# Soluble proteins of Saccharomyces cerevisiae S288C whole-cell lysate grown in rich glucose medium [1-394 of 789]

Budding yeast of the reference strain S288C were grown overnight in YPD, a rich glucose medium, then frozen in liquid nitrogen and broken in a blender in a buffered salt and mild detergent solution. The cleared soluble extract was digested with Lys-C and trypsin and analysed by data-dependent tandem mass spectrometry on an Orbitrap Fusion Lumos as part of an instrument sensitivity benchmark. Proteins are ranked by spectral counts, which track abundance only roughly and favour larger proteins.

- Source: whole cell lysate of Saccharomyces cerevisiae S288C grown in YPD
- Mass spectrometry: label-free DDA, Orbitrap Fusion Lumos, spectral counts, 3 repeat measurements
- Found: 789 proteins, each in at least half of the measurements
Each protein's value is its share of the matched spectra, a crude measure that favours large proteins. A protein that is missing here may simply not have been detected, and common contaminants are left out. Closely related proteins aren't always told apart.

Rank	Gene	Protein	Abundance (%)	Detected in
1	TDH3	Glyceraldehyde-3-phosphate dehydrogenase 3	6.3	3/3
2	ENO2	Enolase 2	5.2	3/3
3	FBA1	Fructose-bisphosphate aldolase	4.5	3/3
4	ADH1	Alcohol dehydrogenase 1	3.9	3/3
5	CDC19	Pyruvate kinase 1	3.5	3/3
6	TEF1	Elongation factor 1-alpha	2.9	3/3
7	PGK1	Phosphoglycerate kinase	2.9	3/3
8	SSA1	Heat shock protein SSA1	2.1	3/3
9	TPI1	Triosephosphate isomerase	1.8	3/3
10	PDC1	Pyruvate decarboxylase isozyme 1	1.6	3/3
11	TDH2	Glyceraldehyde-3-phosphate dehydrogenase 2	1.2	3/3
12	EFT1	Elongation factor 2	0.81	3/3
13	SSB1	Ribosome-associated molecular chaperone SSB1	0.78	3/3
14	ASC1	Small ribosomal subunit protein RACK1	0.77	3/3
15	YEF3	Elongation factor 3A	0.72	3/3
16	RPL5	Large ribosomal subunit protein uL18	0.6	3/3
17	HXK2	Hexokinase-2	0.58	3/3
18	SSA2	Heat shock protein SSA2	0.58	3/3
19	RPL3	Large ribosomal subunit protein uL3	0.57	3/3
20	FAS2	Fatty acid synthase subunit alpha	0.55	3/3
21	GPM1	Phosphoglycerate mutase 1	0.54	3/3
22	PGI1	Glucose-6-phosphate isomerase	0.53	3/3
23	HSC82	ATP-dependent molecular chaperone HSC82	0.52	3/3
24	EFB1	Elongation factor 1-beta	0.49	3/3
25	TDH1	Glyceraldehyde-3-phosphate dehydrogenase 1	0.49	3/3
26	ENO1	Enolase 1	0.49	3/3
27	URA2	Multifunctional protein URA2	0.48	3/3
28	SSE1	Heat shock protein homolog SSE1	0.45	3/3
29	CPR1	Peptidyl-prolyl cis-trans isomerase	0.45	3/3
30	ADE17	Bifunctional purine biosynthesis protein ADE17	0.44	3/3
31	VMA1	V-type proton ATPase catalytic subunit A	0.44	3/3
32	SHM2	Serine hydroxymethyltransferase, cytosolic	0.43	3/3
33	IPP1	Inorganic pyrophosphatase	0.41	3/3
34	ACT1	Actin	0.4	3/3
35	RPL43A	Large ribosomal subunit protein eL43A	0.38	3/3
36	PAB1	Polyadenylate-binding protein, cytoplasmic and nuclear	0.38	3/3
37	PFK1	ATP-dependent 6-phosphofructokinase subunit alpha	0.36	3/3
38	ABP1	Actin-binding protein	0.36	3/3
39	SSB2	Ribosome-associated molecular chaperone SSB2	0.35	3/3
40	STM1	Suppressor protein STM1	0.34	3/3
41	RPP2A	Large ribosomal subunit protein P2A	0.34	3/3
42	ZEO1	Protein ZEO1	0.33	3/3
43	GND1	6-phosphogluconate dehydrogenase, decarboxylating 1	0.33	3/3
44	HXK1	Hexokinase-1	0.33	3/3
45	RPS19B/RPS19A	Small ribosomal subunit protein eS19B	0.33	3/3
46	TKL1	Transketolase 1	0.33	3/3
47	PSA1	Mannose-1-phosphate guanyltransferase	0.32	3/3
48	FAS1	Fatty acid synthase subunit beta	0.32	3/3
49	CDC60	Leucine--tRNA ligase, cytoplasmic	0.32	3/3
50	AHP1	Peroxiredoxin AHP1	0.32	3/3
51	ALD6	Magnesium-activated aldehyde dehydrogenase, cytosolic	0.32	3/3
52	RPL31A/RPL31B	Large ribosomal subunit protein eL31A	0.31	3/3
53	SSC1	Import motor subunit, mitochondrial	0.31	3/3
54	PFK2	ATP-dependent 6-phosphofructokinase subunit beta	0.31	3/3
55	TIF1	ATP-dependent RNA helicase eIF4A	0.29	3/3
56	TPM1	Tropomyosin-1	0.28	3/3
57	VMA2	V-type proton ATPase subunit B	0.28	3/3
58	SOD1	Superoxide dismutase [Cu-Zn]	0.28	3/3
59	CYS4	Cystathionine beta-synthase	0.27	3/3
60	HSP60	Heat shock protein 60, mitochondrial	0.26	3/3
61	NP_009740.3	ribosomal 40S subunit protein S6B	0.26	3/3
62	ADE57	Bifunctional purine biosynthetic protein ADE5,7	0.26	3/3
63	gag	Major capsid protein	0.26	3/3
64	IMD3	Inosine-5'-monophosphate dehydrogenase 3	0.26	3/3
65	MET6	5-methyltetrahydropteroyltriglutamate--homocysteine methyltransferase	0.25	3/3
66	BMH1	Protein BMH1	0.25	3/3
67	ACC1	Acetyl-CoA carboxylase	0.25	3/3
68	SCP160	Protein SCP160	0.25	3/3
69	OYE2	NADPH dehydrogenase 2	0.24	3/3
70	ADE6	Phosphoribosylformylglycinamidine synthase	0.24	3/3
71	RPL12A	Large ribosomal subunit protein uL11A	0.24	3/3
72	RPS14A/RPS14B	Small ribosomal subunit protein uS11A	0.23	3/3
73	TRP5	Tryptophan synthase	0.23	3/3
74	RPL4A	Large ribosomal subunit protein uL4A	0.23	3/3
75	ILV5	Ketol-acid reductoisomerase, mitochondrial	0.23	3/3
76	UBA1	Ubiquitin-activating enzyme E1 1	0.23	3/3
77	HIS4	Histidine biosynthesis trifunctional protein	0.23	3/3
78	ALA1	Alanine--tRNA ligase, mitochondrial	0.23	3/3
79	CDC48	Cell division control protein 48	0.23	3/3
80	GPP1	Glycerol-1-phosphate phosphohydrolase 1	0.22	3/3
81	RPS3	Small ribosomal subunit protein uS3	0.22	3/3
82	TSA1	Peroxiredoxin TSA1	0.22	3/3
83	ADK1	Adenylate kinase	0.22	3/3
84	GRS1	Glycine--tRNA ligase 1, mitochondrial	0.22	3/3
85	ILS1	Isoleucine--tRNA ligase, cytoplasmic	0.21	3/3
86	RPS1A	Small ribosomal subunit protein eS1A	0.21	3/3
87	PFY1	Profilin	0.21	3/3
88	COF1	Cofilin	0.2	3/3
89	RPL10	Large ribosomal subunit protein uL16	0.2	3/3
90	SSZ1	Ribosome-associated complex subunit SSZ1	0.2	3/3
91	TY1B-PR1	Transposon Ty1-PR1 Gag-Pol polyprotein	0.2	2/3
92	RPS4B	Small ribosomal subunit protein eS4B	0.19	3/3
93	RPS2	Small ribosomal subunit protein uS5	0.19	3/3
94	ZUO1	Zuotin	0.19	3/3
95	RPL9A	Large ribosomal subunit protein uL6A	0.19	3/3
96	EGD1	Nascent polypeptide-associated complex subunit beta-1	0.18	3/3
97	YHR020W	Putative proline--tRNA ligase YHR020W	0.18	3/3
98	KRS1	Lysine--tRNA ligase, cytoplasmic	0.18	3/3
99	STI1	Heat shock protein STI1	0.18	3/3
100	RPP2B	Large ribosomal subunit protein P2B	0.18	3/3
101	SES1	Serine--tRNA ligase, cytoplasmic	0.17	3/3
102	DPS1	Aspartate--tRNA ligase, cytoplasmic	0.17	3/3
103	RPL1A	Large ribosomal subunit protein uL1A	0.17	3/3
104	HOM6	Homoserine dehydrogenase	0.17	3/3
105	VAS1	Valine--tRNA ligase, mitochondrial	0.17	3/3
106	ACO1	Aconitate hydratase, mitochondrial	0.17	3/3
107	BAT2	Branched-chain-amino-acid aminotransferase, cytosolic	0.17	3/3
108	ILV3	Dihydroxy-acid dehydratase, mitochondrial	0.17	3/3
109	RPS24B	Small ribosomal subunit protein eS24B	0.17	3/3
110	YHB1	Flavohemoprotein	0.16	3/3
111	TEF4	Elongation factor 1-gamma 2	0.16	3/3
112	TRR1	Thioredoxin reductase 1	0.16	3/3
113	RPS9B	Small ribosomal subunit protein uS4B	0.16	3/3
114	DUG1	Cys-Gly metallodipeptidase DUG1	0.16	3/3
115	EDE1	EH domain-containing and endocytosis protein 1	0.16	3/3
116	ACS2	Acetyl-coenzyme A synthetase 2	0.16	3/3
117	ADO1	Adenosine kinase	0.15	3/3
118	SGT2	Small glutamine-rich tetratricopeptide repeat-containing protein 2	0.15	3/3
119	SEC31	Protein transport protein SEC31	0.15	3/3
120	BFR1	Nuclear segregation protein BFR1	0.15	3/3
121	ADE13	Adenylosuccinate lyase	0.15	3/3
122	LEU1	3-isopropylmalate dehydratase	0.15	3/3
123	TMA19	Translationally-controlled tumor protein homolog	0.15	3/3
124	KAP123	Importin subunit beta-4	0.15	3/3
125	BMH2	Protein BMH2	0.15	3/3
126	RPS1B	Small ribosomal subunit protein eS1B	0.14	3/3
127	HSP104	Heat shock protein 104	0.14	3/3
128	ADH3	Alcohol dehydrogenase 3, mitochondrial	0.14	3/3
129	ADE3	C-1-tetrahydrofolate synthase, cytoplasmic	0.14	3/3
130	CPA2	Carbamoyl phosphate synthase arginine-specific large chain	0.14	3/3
131	RPS5	Small ribosomal subunit protein uS7	0.14	3/3
132	THR4	Threonine synthase	0.14	3/3
133	SAM1	S-adenosylmethionine synthase 1	0.14	3/3
134	RPL4B	Large ribosomal subunit protein uL4B	0.14	3/3
135	TIF3	Eukaryotic translation initiation factor 4B	0.14	3/3
136	CHC1	Clathrin heavy chain	0.14	3/3
137	ADE1	Phosphoribosylaminoimidazole-succinocarboxamide synthase	0.14	3/3
138	COP1	Coatomer subunit alpha	0.14	3/3
139	DED81	Asparagine--tRNA ligase, cytoplasmic	0.13	3/3
140	GVP36	Protein GVP36	0.13	3/3
141	ARC1	tRNA-aminoacylation cofactor ARC1	0.13	3/3
142	RPS8A	Small ribosomal subunit protein eS8A	0.13	3/3
143	ERG10	Acetyl-CoA acetyltransferase	0.13	3/3
144	OLA1	Obg-like ATPase 1	0.13	3/3
145	SUB2	ATP-dependent RNA helicase SUB2	0.13	3/3
146	CYS3	Cystathionine gamma-lyase	0.13	3/3
147	HYP2	Eukaryotic translation initiation factor 5A-1	0.13	3/3
148	RPS31	Ubiquitin-ribosomal protein eS31 fusion protein	0.13	3/3
149	RPS0B	Small ribosomal subunit protein uS2B	0.12	2/3
150	ASN2	Asparagine synthetase [glutamine-hydrolyzing] 2	0.12	3/3
151	RPP0	Large ribosomal subunit protein uL10	0.12	3/3
152	EGD2	Nascent polypeptide-associated complex subunit alpha	0.12	3/3
153	HSP26	Heat shock protein 26	0.12	3/3
154	RPL2B	Large ribosomal subunit protein uL2B	0.12	3/3
155	PYC2	Pyruvate carboxylase 2	0.12	3/3
156	RPL27B/RPL27A	Large ribosomal subunit protein eL27B	0.12	3/3
157	FRD1	Fumarate reductase 1	0.12	3/3
158	GUS1	Glutamate--tRNA ligase, cytoplasmic	0.12	3/3
159	GLN1	Glutamine synthetase	0.12	3/3
160	SEC53	Phosphomannomutase	0.12	3/3
161	ACB1	Acyl-CoA-binding protein	0.12	3/3
162	PRO2	Gamma-glutamyl phosphate reductase	0.12	3/3
163	LIA1	Deoxyhypusine hydroxylase	0.12	3/3
164	YLR179C	Uncharacterized protein YLR179C	0.12	3/3
165	THS1	Threonine--tRNA ligase, cytoplasmic	0.12	3/3
166	RPL23A	Large ribosomal subunit protein uL14A	0.12	3/3
167	UGP1	UTP--glucose-1-phosphate uridylyltransferase	0.12	3/3
168	SAC6	Fimbrin	0.12	3/3
169	FRS2	Phenylalanine--tRNA ligase alpha subunit	0.11	3/3
170	RPS17B/RPS17A	Small ribosomal subunit protein eS17B	0.11	3/3
171	MMF1	Protein MMF1, mitochondrial	0.11	3/3
172	RPL8B	Large ribosomal subunit protein eL8B	0.11	3/3
173	ADE12	Adenylosuccinate synthetase	0.11	3/3
174	GLK1	Glucokinase-1	0.11	3/3
175	RPL7A	Large ribosomal subunit protein uL30A	0.11	3/3
176	PYP1	Polyol phosphate phosphatase PYP1	0.11	3/3
177	ASN1	Asparagine synthetase [glutamine-hydrolyzing] 1	0.11	3/3
178	PDI1	Protein disulfide-isomerase	0.11	3/3
179	RPL35B	Large ribosomal subunit protein uL29B	0.11	3/3
180	HTS1	Histidine--tRNA ligase, mitochondrial	0.11	3/3
181	PMA1	Plasma membrane ATPase 1	0.11	3/3
182	YRB1	Ran-specific GTPase-activating protein 1	0.11	3/3
183	TAL1	Transaldolase	0.11	3/3
184	GUA1	GMP synthase [glutamine-hydrolyzing]	0.11	3/3
185	RPL8A	Large ribosomal subunit protein eL8A	0.11	3/3
186	SUI1	Eukaryotic translation initiation factor eIF-1	0.11	3/3
187	CLU1	Clustered mitochondria protein 1	0.1	3/3
188	PMI40	Mannose-6-phosphate isomerase	0.1	3/3
189	RPL26B	Large ribosomal subunit protein uL24B	0.1	3/3
190	SBP1	Single-stranded nucleic acid-binding protein	0.1	3/3
191	PUB1	Nuclear and cytoplasmic polyadenylated RNA-binding protein PUB1	0.1	3/3
192	RPS23B	Small ribosomal subunit protein uS12B	0.1	3/3
193	GCV3	Glycine cleavage system H protein, mitochondrial	0.1	3/3
194	SAH1	Adenosylhomocysteinase	0.1	3/3
195	RPS20	Small ribosomal subunit protein uS10	0.099	3/3
196	NP_010628.3	arginine--tRNA ligase	0.099	3/3
197	RNR4	Ribonucleoside-diphosphate reductase small chain 2	0.099	3/3
198	RPS18A	Small ribosomal subunit protein uS13A	0.098	3/3
199	RPL19B	Large ribosomal subunit protein eL19	0.098	3/3
200	RPS7B	Small ribosomal subunit protein eS7B	0.097	3/3
201	FPR1	FK506-binding protein 1	0.097	3/3
202	SUP35	Eukaryotic peptide chain release factor GTP-binding subunit	0.096	3/3
203	RPP1B	Large ribosomal subunit protein P1B	0.095	3/3
204	DEF1	RNA polymerase II degradation factor 1	0.095	3/3
205	CDC33	Eukaryotic translation initiation factor 4E	0.093	3/3
206	SPE3	Spermidine synthase SPE3	0.093	3/3
207	FRS1	Phenylalanine--tRNA ligase beta subunit	0.092	3/3
208	APA1	Protein APA1	0.092	3/3
209	DED1	ATP-dependent RNA helicase DED1	0.089	3/3
210	RPL20A	Large ribosomal subunit protein eL20A	0.087	3/3
211	NEW1	[NU+] prion formation protein 1	0.087	3/3
212	CPR6	Peptidyl-prolyl cis-trans isomerase CPR6	0.087	3/3
213	RNR2	Ribonucleoside-diphosphate reductase small chain 1	0.087	3/3
214	SEC14	SEC14 cytosolic factor	0.087	3/3
215	WTM1	Transcriptional modulator WTM1	0.087	3/3
216	PAN1	Actin cytoskeleton-regulatory complex protein PAN1	0.087	3/3
217	NOP56	Nucleolar protein 56	0.086	3/3
218	SIS1	Protein SIS1	0.086	3/3
219	SEC21	Coatomer subunit gamma	0.086	3/3
220	FUN12	Eukaryotic translation initiation factor 5B	0.086	3/3
221	RAD23	UV excision repair protein RAD23	0.085	3/3
222	SAM2	S-adenosylmethionine synthase 2	0.084	3/3
223	RPS13	Small ribosomal subunit protein uS15	0.084	3/3
224	YDJ1	Mitochondrial protein import protein MAS5	0.084	3/3
225	IDP1	Isocitrate dehydrogenase [NADP], mitochondrial	0.084	3/3
226	MES1	Methionine--tRNA ligase, cytoplasmic	0.083	3/3
227	TMA7	Translation machinery-associated protein 7	0.083	3/3
228	ARO8	Aromatic/aminoadipate aminotransferase 1	0.083	3/3
229	ARO4	Phospho-2-dehydro-3-deoxyheptonate aldolase, tyrosine-inhibited	0.083	3/3
230	GLN4	Glutamine--tRNA ligase	0.082	3/3
231	PRT1	Eukaryotic translation initiation factor 3 subunit B	0.082	3/3
232	PDB1	Pyruvate dehydrogenase E1 component subunit beta, mitochondrial	0.082	3/3
233	DAK1	Dihydroxyacetone kinase 1	0.082	3/3
234	NP_013953.1	oxidoreductase	0.082	3/3
235	RPS28B/RPS28A	Small ribosomal subunit protein eS28B	0.082	3/3
236	TIF4631	Eukaryotic initiation factor 4F subunit p150	0.082	3/3
237	VMA5	V-type proton ATPase subunit C	0.082	3/3
238	RPS7A	Small ribosomal subunit protein eS7A	0.081	3/3
239	HSP10	10 kDa heat shock protein, mitochondrial	0.081	3/3
240	LYS20	Homocitrate synthase, cytosolic isozyme	0.081	3/3
241	GLT1	Glutamate synthase [NADH]	0.081	3/3
242	DYS1	Deoxyhypusine synthase	0.081	3/3
243	RPL17B	Large ribosomal subunit protein uL22B	0.08	3/3
244	RDL1	Thiosulfate:glutathione sulfurtransferase	0.08	3/3
245	HRI1	Protein HRI1	0.08	3/3
246	ERG13	Hydroxymethylglutaryl-CoA synthase	0.08	3/3
247	APE2	Aminopeptidase 2, mitochondrial	0.079	3/3
248	URA1	Dihydroorotate dehydrogenase (fumarate)	0.078	3/3
249	RPS10B/RPS10A	Small ribosomal subunit protein eS10B	0.078	3/3
250	LAT1	Dihydrolipoyllysine-residue acetyltransferase component of pyruvate dehydrogenase complex, mitochondrial	0.077	3/3
251	LEU4	2-isopropylmalate synthase	0.077	3/3
252	ADE16	Bifunctional purine biosynthesis protein ADE16	0.077	3/3
253	TRX1	Thioredoxin-1	0.076	3/3
254	RPL25	Large ribosomal subunit protein uL23	0.076	3/3
255	SHM1	Serine hydroxymethyltransferase, mitochondrial	0.076	3/3
256	RPL28	Large ribosomal subunit protein uL15	0.075	3/3
257	MVD1	Diphosphomevalonate decarboxylase	0.075	3/3
258	MDH1	Malate dehydrogenase, mitochondrial	0.074	3/3
259	GET3	ATPase GET3	0.074	3/3
260	NCL1	Multisite-specific tRNA:(cytosine-C(5))-methyltransferase	0.073	3/3
261	GUK1	Guanylate kinase	0.073	3/3
262	RPL30	Large ribosomal subunit protein eL30	0.072	3/3
263	RPS16B	Small ribosomal subunit protein uS9B	0.072	3/3
264	RPL13A	Large ribosomal subunit protein eL13A	0.072	3/3
265	ADE4	Amidophosphoribosyltransferase	0.071	3/3
266	TRX2	Thioredoxin-2	0.07	3/3
267	RPG1	Eukaryotic translation initiation factor 3 subunit A	0.07	3/3
268	VPS1	Vacuolar protein sorting-associated protein 1	0.069	3/3
269	ARO1	Pentafunctional AROM polypeptide	0.069	3/3
270	SEC16	COPII coat assembly protein SEC16	0.069	3/3
271	CRP1	Cruciform DNA-recognizing protein 1	0.068	3/3
272	GCV2	Glycine dehydrogenase (decarboxylating), mitochondrial	0.068	3/3
273	THO1	Protein THO1	0.068	3/3
274	SHB17	Sedoheptulose 1,7-bisphosphatase	0.068	3/3
275	ARF1	ADP-ribosylation factor 1	0.068	3/3
276	RRP5	rRNA biogenesis protein RRP5	0.068	3/3
277	PST2	Protoplast secreted protein 2	0.068	3/3
278	RPS12	Small ribosomal subunit protein eS12	0.067	3/3
279	VMA4	V-type proton ATPase subunit E	0.066	3/3
280	SRV2	Adenylyl cyclase-associated protein	0.066	3/3
281	RPL36B	Large ribosomal subunit protein eL36B	0.066	3/3
282	RPL16B	Large ribosomal subunit protein uL13B	0.066	3/3
283	LSC2	Succinate--CoA ligase [ADP-forming] subunit beta, mitochondrial	0.065	3/3
284	GCD11	Eukaryotic translation initiation factor 2 subunit gamma	0.065	3/3
285	TUF1	Elongation factor Tu, mitochondrial	0.065	3/3
286	BGL2	Glucan 1,3-beta-glucosidase	0.065	3/3
287	FKS1	1,3-beta-glucan synthase component FKS1	0.064	3/3
288	BBC1	Myosin tail region-interacting protein MTI1	0.064	3/3
289	HRP1	Nuclear polyadenylated RNA-binding protein 4	0.064	3/3
290	GLR1	Glutathione reductase	0.064	3/3
291	TIF5	Eukaryotic translation initiation factor 5	0.064	3/3
292	ARB1	ABC transporter ATP-binding protein ARB1	0.063	3/3
293	YGR054W	Eukaryotic translation initiation factor 2A	0.063	3/3
294	ARO2	Chorismate synthase ARO2	0.063	3/3
295	ILV2	Acetolactate synthase catalytic subunit, mitochondrial	0.062	3/3
296	ERG20	Farnesyl pyrophosphate synthase	0.062	3/3
297	GFA1	Glutamine--fructose-6-phosphate aminotransferase [isomerizing]	0.062	3/3
298	YDL124W	NADPH-dependent alpha-keto amide reductase	0.061	3/3
299	HSP82	ATP-dependent molecular chaperone HSP82	0.061	3/3
300	TYS1	Tyrosine--tRNA ligase, cytoplasmic	0.061	3/3
301	SHP1	UBX domain-containing protein 1	0.061	3/3
302	SUI3	Eukaryotic translation initiation factor 2 subunit beta	0.06	3/3
303	AAT2	Aspartate aminotransferase, cytoplasmic	0.06	3/3
304	TUB2	Tubulin beta chain	0.06	3/3
305	SEC26	Coatomer subunit beta	0.06	3/3
306	THR1	Homoserine kinase	0.06	3/3
307	MRP8	Uncharacterized protein MRP8	0.059	3/3
308	SER1	Phosphoserine aminotransferase	0.059	3/3
309	RPS15	Small ribosomal subunit protein uS19	0.059	3/3
310	LYS2	L-2-aminoadipate reductase	0.059	3/3
311	KES1	Oxysterol-binding protein homolog 4	0.059	3/3
312	MTD1	Methylenetetrahydrofolate dehydrogenase [NAD(+)]	0.058	3/3
313	CAM1	Elongation factor 1-gamma 1	0.058	3/3
314	URA4	Dihydroorotase	0.058	3/3
315	WRS1	Tryptophan--tRNA ligase, cytoplasmic	0.058	3/3
316	SPT6	Transcription elongation factor SPT6	0.057	3/3
317	RPL22A	Large ribosomal subunit protein eL22A	0.057	3/3
318	YCR051W	Ankyrin repeat-containing protein YCR051W	0.057	3/3
319	NAP1	Nucleosome assembly protein	0.057	3/3
320	HPT1	Hypoxanthine-guanine phosphoribosyltransferase	0.057	3/3
321	PRO3	Pyrroline-5-carboxylate reductase	0.056	3/3
322	DSK2	Ubiquitin domain-containing protein DSK2	0.056	3/3
323	VMA10	V-type proton ATPase subunit G	0.056	3/3
324	RPL38	Large ribosomal subunit protein eL38	0.056	3/3
325	XRN1	5'-3' exoribonuclease 1	0.056	3/3
326	CCT8	T-complex protein 1 subunit theta	0.055	3/3
327	WWM1	WW domain-containing protein WWM1	0.055	3/3
328	MAE1	NAD-dependent malic enzyme, mitochondrial	0.055	3/3
329	SLA2	Protein SLA2	0.055	3/3
330	DLD3	D-2-hydroxyglutarate--pyruvate transhydrogenase DLD3	0.054	3/3
331	CDC37	Hsp90 co-chaperone Cdc37	0.054	3/3
332	RPA135	DNA-directed RNA polymerase I subunit RPA135	0.054	3/3
333	HEM13	Oxygen-dependent coproporphyrinogen-III oxidase	0.054	3/3
334	CRN1	Coronin-like protein	0.054	3/3
335	CAR2	Ornithine aminotransferase	0.054	3/3
336	PHO11	Acid phosphatase PHO11	0.054	3/3
337	PIN4	RNA-binding protein PIN4	0.054	3/3
338	SRO9	RNA-binding protein SRO9	0.053	3/3
339	HNT1	Adenosine 5'-monophosphoramidase HNT1	0.053	3/3
340	TIF34	Eukaryotic translation initiation factor 3 subunit I	0.053	3/3
341	NOP58	Nucleolar protein 58	0.053	3/3
342	CCP1	Cytochrome c peroxidase, mitochondrial	0.053	3/3
343	RPO21	DNA-directed RNA polymerase II subunit RPB1	0.053	3/3
344	CAF20	Cap-associated protein CAF20	0.053	3/3
345	HIS7	Imidazole glycerol phosphate synthase hisHF	0.052	3/3
346	PEP4	Saccharopepsin	0.052	3/3
347	SCS2	Vesicle-associated membrane protein-associated protein SCS2	0.052	3/3
348	URA6	Uridylate kinase	0.052	3/3
349	PDX3	Pyridoxamine 5'-phosphate oxidase	0.051	3/3
350	GLO3	ADP-ribosylation factor GTPase-activating protein GLO3	0.051	3/3
351	NP_014152.1	cysteine--tRNA ligase	0.051	3/3
352	SPT16	FACT complex subunit SPT16	0.051	3/3
353	SVF1	Ceramide-binding protein SVF1	0.051	3/3
354	POR1	Non-selective voltage-gated ion channel 1	0.051	3/3
355	VMA13	V-type proton ATPase subunit H	0.05	3/3
356	SPT5	Transcription elongation factor SPT5	0.05	3/3
357	RPL11B/RPL11A	Large ribosomal subunit protein uL5B	0.05	3/3
358	GCN1	eIF-2-alpha kinase activator GCN1	0.05	3/3
359	CCT3	T-complex protein 1 subunit gamma	0.05	3/3
360	RPS11B	Small ribosomal subunit protein uS17B	0.05	3/3
361	DBP2	ATP-dependent RNA helicase DBP2	0.05	3/3
362	GLY1	Low specificity L-threonine aldolase	0.05	3/3
363	RPS21B	Small ribosomal subunit protein eS21B	0.049	3/3
364	YMR315W	Uncharacterized protein YMR315W	0.049	3/3
365	AAP1	Alanine/arginine aminopeptidase	0.049	3/3
366	CUE5	Ubiquitin-binding protein CUE5	0.049	3/3
367	RPL15A/RPL15B	Large ribosomal subunit protein eL15A	0.048	3/3
368	RVS167	Reduced viability upon starvation protein 167	0.048	3/3
369	LHP1	La protein homolog	0.048	3/3
370	TRP2	Anthranilate synthase component 1	0.048	3/3
371	ZWF1	Glucose-6-phosphate 1-dehydrogenase	0.048	3/3
372	RDI1	Rho GDP-dissociation inhibitor	0.048	3/3
373	APE3	Aminopeptidase Y	0.047	3/3
374	NP_009767.1	bifunctional urea carboxylase/allophanate hydrolase	0.047	3/3
375	SEC27	Coatomer subunit beta'	0.047	3/3
376	RPL18B	Large ribosomal subunit protein eL18B	0.047	3/3
377	FAA1	Long-chain-fatty-acid--CoA ligase 1	0.046	3/3
378	ILV1	Threonine dehydratase, mitochondrial	0.046	3/3
379	SFB3	SED5-binding protein 3	0.046	3/3
380	RPS22A/RPS22B	Small ribosomal subunit protein uS8A	0.046	3/3
381	RTN1	Reticulon-like protein 1	0.045	3/3
382	ERG6	Sterol 24-C-methyltransferase ERG6	0.045	3/3
383	CHZ1	Histone H2A.Z-specific chaperone CHZ1	0.045	3/3
384	KAR2	Endoplasmic reticulum chaperone BiP	0.045	3/3
385	RPL32	Large ribosomal subunit protein eL32	0.045	3/3
386	ATP2	ATP synthase subunit beta, mitochondrial	0.045	3/3
387	SSD1	Protein SSD1	0.044	3/3
388	MAP2	Methionine aminopeptidase 2	0.044	3/3
389	PNC1	Nicotinamidase	0.044	3/3
390	FUM1	Fumarate hydratase, mitochondrial	0.044	3/3
391	NUP2	Nucleoporin NUP2	0.044	3/3
392	PIL1	Sphingolipid long chain base-responsive protein PIL1	0.044	3/3
393	NOP1	rRNA 2'-O-methyltransferase fibrillarin	0.044	3/3
394	IMD4	Inosine-5'-monophosphate dehydrogenase 4	0.044	3/3

The most abundant proteins are glycolytic and fermentative enzymes such as TDH3, ENO2, FBA1, ADH1, CDC19 and PDC1, as expected for yeast fermenting glucose. Translation elongation factors, ribosomal proteins and Hsp70-family chaperones (SSA1, SSB1) follow close behind. The sample was the centrifuged soluble fraction, so membrane-bound and insoluble proteins are underrepresented. Values are each protein's share of total spectral counts, not absolute amounts. The three replicates are repeat injections of a single lysate, not independent cultures.